# Dynein light intermediate chain (Dncli2) in Rattus norvegicus

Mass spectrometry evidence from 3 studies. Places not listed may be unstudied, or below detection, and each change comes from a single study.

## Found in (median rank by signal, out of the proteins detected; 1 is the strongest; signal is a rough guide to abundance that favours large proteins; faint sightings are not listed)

  INS-1E cells: #830 of 2500 (1 study)
  visual cortex: #990 of 1900 (1 study)
  cardiomyocytes: #2100 of 4000 (1 study)